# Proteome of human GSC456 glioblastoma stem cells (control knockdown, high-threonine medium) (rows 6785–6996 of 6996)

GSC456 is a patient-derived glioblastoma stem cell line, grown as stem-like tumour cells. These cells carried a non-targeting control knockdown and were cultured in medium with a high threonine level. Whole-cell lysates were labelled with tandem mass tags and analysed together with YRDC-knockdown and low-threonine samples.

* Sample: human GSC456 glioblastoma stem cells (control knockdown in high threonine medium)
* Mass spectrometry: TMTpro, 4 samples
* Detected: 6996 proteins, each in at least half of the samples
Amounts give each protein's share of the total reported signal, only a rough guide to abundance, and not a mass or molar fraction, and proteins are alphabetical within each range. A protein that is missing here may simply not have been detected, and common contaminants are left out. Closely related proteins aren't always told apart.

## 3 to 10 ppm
gene	protein
AGTPBP1	Cytosolic carboxypeptidase 1
ALKBH8	tRNA (carboxymethyluridine(34)-5-O)-methyltransferase ALKBH8
ARHGEF17	Rho guanine nucleotide exchange factor 17
BTBD1	BTB/POZ domain-containing protein 1
C2CD2L	Phospholipid transfer protein C2CD2L
CDKN2A	Cyclin-dependent kinase inhibitor 2A
GATD1	Glutamine amidotransferase-like class 1 domain-containing protein 1
HPS4	BLOC-3 complex member HPS4
IFT20	Intraflagellar transport protein 20 homolog
ISG20L2	Interferon-stimulated 20 kDa exonuclease-like 2
KANK2	KN motif and ankyrin repeat domain-containing protein 2
KIAA0232	Uncharacterized protein KIAA0232
MAP3K3	Mitogen-activated protein kinase kinase kinase 3
MRAS	Ras-related protein M-Ras
NBR1	Next to BRCA1 gene 1 protein
NGDN	Neuroguidin
NLGN1	Neuroligin-1
POMGNT1	Protein O-linked-mannose beta-1,2-N-acetylglucosaminyltransferase 1
POTEI	POTE ankyrin domain family member I
PYGM	Glycogen phosphorylase, muscle form
RAB15	Ras-related protein Rab-15
RIMS4	Regulating synaptic membrane exocytosis protein 4
RIT1	GTP-binding protein Rit1
RNF121	E3 ubiquitin ligase RNF121
RNPC3	RNA-binding region-containing protein 3
RPAP2	Putative RNA polymerase II subunit B1 CTD phosphatase RPAP2
SEC22A	Vesicle-trafficking protein SEC22a
SESN3	Sestrin-3
SLC35C1	GDP-fucose transporter 1
SLC49A4	Solute carrier family 49 member 4
SLC7A2	Cationic amino acid transporter 2
SMAD1	Mothers against decapentaplegic homolog 1
SNAPC2	snRNA-activating protein complex subunit 2
SNX16	Sorting nexin-16
STON1-GTF2A1L	STON1-GTF2A1L readthrough
TRAPPC2B	Trafficking protein particle complex subunit 2B
TWNK	Twinkle mtDNA helicase
UBE3D	E3 ubiquitin-protein ligase E3D
USF2	Upstream stimulatory factor 2
VASH1	Tubulinyl-Tyr carboxypeptidase 1
WDFY2	WD repeat and FYVE domain-containing protein 2
WDYHV1	Protein N-terminal glutamine amidohydrolase
ZMIZ2	Zinc finger MIZ domain-containing protein 2
ZNF516	Zinc finger protein 516

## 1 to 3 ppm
gene_name	description
ABHD5	1-acylglycerol-3-phosphate O-acyltransferase ABHD5
ACVR2A	Activin receptor type-2A
ADAT3	Probable inactive tRNA-specific adenosine deaminase-like protein 3
AKIRIN2	Akirin-2
ALG11	GDP-Man:Man(3)GlcNAc(2)-PP-Dol alpha-1,2-mannosyltransferase
AMMECR1L	AMMECR1-like protein
AMOT	Angiomotin
ANKHD1-EIF4EBP3	ANKHD1-EIF4EBP3 readthrough
ANTKMT	Adenine nucleotide translocase lysine N-methyltransferase
AP3B2	AP-3 complex subunit beta-2
ARHGAP23	Rho GTPase-activating protein 23
B4GALT4	Beta-1,4-galactosyltransferase 4
B4GALT7	Beta-1,4-galactosyltransferase 7
BACH1	Transcription regulator protein BACH1
BBX	HMG box transcription factor BBX
BLTP1	Bridge-like lipid transfer protein family member 1
BRD9	Bromodomain-containing protein 9
CAPN15	Calpain-15
CAV1	Caveolin-1
CCDC28A	Coiled-coil domain-containing protein 28A
CDC20	Cell division cycle protein 20 homolog
CDH6	Cadherin-6
CEMIP2	Cell surface hyaluronidase CEMIP2
CERCAM	Inactive glycosyltransferase 25 family member 3
CHRAC1	Chromatin accessibility complex protein 1
CLIC5	Chloride intracellular channel protein 5
CLK3	Dual specificity protein kinase CLK3
CLN3	Battenin
CMC1	COX assembly mitochondrial protein homolog
CPEB4	Cytoplasmic polyadenylation element-binding protein 4
CRNN	Cornulin
CSGALNACT2	Chondroitin sulfate N-acetylgalactosaminyltransferase 2
DCC	Netrin receptor DCC
DPY19L3	Probable C-mannosyltransferase DPY19L3
DVL1	Segment polarity protein dishevelled homolog DVL-1
E2F3	Transcription factor E2F3
E2F4	Transcription factor E2F4
EIF2AK3	Eukaryotic translation initiation factor 2-alpha kinase 3
ENC1	Ectoderm-neural cortex protein 1
EVI5	Ecotropic viral integration site 5 protein homolog
F8A1	40-kDa huntingtin-associated protein
FAM171A1	Protein FAM171A1
FAM219A	Protein FAM219A
FAM98C	Protein FAM98C
FBLL1	RNA 2'-O-methyltransferase FBLL1
FBXL6	F-box/LRR-repeat protein 6
FBXW8	F-box/WD repeat-containing protein 8
FMN2	Formin-2
GDPGP1	GDP-D-glucose phosphorylase 1
GOLGA8B	Golgin subfamily A member 8B
GSTCD	Glutathione S-transferase C-terminal domain-containing protein
H7C1Q1	Cytosolic arginine sensor for mTORC1 subunit 1
HIKESHI	Protein Hikeshi
HSPG2	Basement membrane-specific heparan sulfate proteoglycan core protein
IDUA	Alpha-L-iduronidase
INPP4B	Inositol polyphosphate 4-phosphatase type II
ITPR3	Inositol 1,4,5-trisphosphate-gated calcium channel ITPR3
KAT7	Histone acetyltransferase KAT7
KATNBL1	KATNB1-like protein 1
KCTD6	BTB/POZ domain-containing protein KCTD6
KDM5A	Lysine-specific demethylase 5A
KIDINS220	Kinase D-interacting substrate of 220 kDa
KITLG	Kit ligand
LCP1	Plastin-2
LIN7B	Protein lin-7 homolog B
LMO4	LIM domain transcription factor LMO4
LRATD2	Protein LRATD2
LRRC58	Leucine-rich repeat-containing protein 58
LRRC8C	Volume-regulated anion channel subunit LRRC8C
MAP1LC3A	Microtubule-associated protein 1 light chain 3 alpha
MAPK8	Mitogen-activated protein kinase 8
MAU2	MAU2 chromatid cohesion factor homolog
MBD1	Methyl-CpG-binding domain protein 1
MCL1	Induced myeloid leukemia cell differentiation protein Mcl-1
MED19	Mediator of RNA polymerase II transcription subunit 19
MFSD14B	Hippocampus abundant transcript-like protein 1
MGA	MAX gene-associated protein
MKRN4P	Putative E3 ubiquitin-protein ligase makorin-4
MMP2	72 kDa type IV collagenase
MON1A	Vacuolar fusion protein MON1 homolog A
MORC4	MORC family CW-type zinc finger protein 4
MRS2	Magnesium transporter MRS2 homolog, mitochondrial
MSL1	Male-specific lethal 1 homolog
MT1X	Metallothionein-1X
MTHFD2L	Bifunctional methylenetetrahydrofolate dehydrogenase/cyclohydrolase 2, mitochondrial
MTURN	Maturin
NEK1	Serine/threonine-protein kinase Nek1
NGFR	Tumor necrosis factor receptor superfamily member 16
NR2F1	COUP transcription factor 1
NUS1	Dehydrodolichyl diphosphate synthase complex subunit NUS1
OASL	2'-5'-oligoadenylate synthase-like protein
PARD3B	Partitioning defective 3 homolog B
PDE4A	3',5'-cyclic-AMP phosphodiesterase 4A
PDE7A	High affinity 3',5'-cyclic-AMP phosphodiesterase 7A
PDSS1	All trans-polyprenyl-diphosphate synthase PDSS1
PEDS1	Plasmanylethanolamine desaturase 1
PHACTR2	Phosphatase and actin regulator
PHF2	Lysine-specific demethylase PHF2
PHIP	PH-interacting protein
PHLDA3	Pleckstrin homology-like domain family A member 3
PIGA	Phosphatidylinositol N-acetylglucosaminyltransferase subunit A
PJA1	E3 ubiquitin-protein ligase Praja-1
PKP4	Plakophilin-4
PLEKHH3	Pleckstrin homology domain-containing family H member 3
PLXND1	Plexin-D1
PNMA8B	Paraneoplastic antigen-like protein 8B
POLR2M	DNA-directed RNA polymerase II subunit GRINL1A, isoforms 4/5
PPP1R14C	Protein phosphatase 1 regulatory subunit 14C
PPP1R3D	Protein phosphatase 1 regulatory subunit 3D
PPP3CB	Serine/threonine-protein phosphatase 2B catalytic subunit beta isoform
PRKD1	Serine/threonine-protein kinase D1
PRPH	Peripherin
PTGIS	Prostacyclin synthase
RAI1	Retinoic acid-induced protein 1
RAP2C	Ras-related protein Rap-2c
RAPGEF5	Rap guanine nucleotide exchange factor 5
RARA	Retinoic acid receptor alpha
RBM18	Probable RNA-binding protein 18
RBM47	RNA-binding protein 47
RCCD1	RCC1 domain-containing protein 1
RGS6	Regulator of G-protein-signaling 6
RHBDF1	Inactive rhomboid protein 1
RMDN2	Regulator of microtubule dynamics protein 2
RMI2	RecQ-mediated genome instability protein 2
RPS6KA4	Ribosomal protein S6 kinase alpha-4
RWDD2A	RWD domain-containing protein 2A
SAMD14	Sterile alpha motif domain-containing protein 14
SAMD9L	Sterile alpha motif domain-containing protein 9-like
SCD5	Stearoyl-CoA desaturase 5
SFN	14-3-3 protein sigma
SIRT6	NAD-dependent protein deacylase sirtuin-6
SLC25A23	Mitochondrial adenyl nucleotide antiporter SLC25A23
SLC27A3	Long-chain fatty acid transport protein 3
SMIM19	Small integral membrane protein 19
SMOX	Spermine oxidase
SMTN	Smoothelin
SNX33	Sorting nexin-33
SPICE1	Spindle and centriole-associated protein 1
STEAP3	Metalloreductase STEAP3
SULF2	Extracellular sulfatase Sulf-2
SWAP70	Switch-associated protein 70
SZT2	KICSTOR complex protein SZT2
TAF10	Transcription initiation factor TFIID subunit 10
TAF2	Transcription initiation factor TFIID subunit 2
TAOK3	Serine/threonine-protein kinase TAO3
TBC1D8	TBC1 domain family member 8
TMCC3	Transmembrane and coiled-coil domain family 3, isoform CRA_c
TMEM184B	Transmembrane protein 184B
TNKS	Poly [ADP-ribose] polymerase tankyrase-1
TPST1	Protein-tyrosine sulfotransferase 1
TPST2	Protein-tyrosine sulfotransferase 2
TRAF3IP2	E3 ubiquitin ligase TRAF3IP2
TRIM41	E3 ubiquitin-protein ligase TRIM41
TTC17	Tetratricopeptide repeat protein 17
UBE2L6	Ubiquitin/ISG15-conjugating enzyme E2 L6
UBTD2	Ubiquitin domain-containing protein 2
UNC79	Protein unc-79 homolog
UTP6	U3 small nucleolar RNA-associated protein 6 homolog
WDR46	WD repeat-containing protein 46
ZC3H6	Zinc finger CCCH domain-containing protein 6
ZFYVE9	Zinc finger FYVE domain-containing protein 9
ZNF324	Zinc finger protein 324A
ZNF468	Zinc finger protein 468
ZNHIT1	Zinc finger HIT domain-containing protein 1
ZNRF2	E3 ubiquitin-protein ligase ZNRF2

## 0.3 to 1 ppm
symbol	description
CASP8	Caspase-8
SHFL	Shiftless antiviral inhibitor of ribosomal frameshifting protein

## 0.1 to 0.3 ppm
gene	protein_name
TUBA3D	Tubulin alpha-3D chain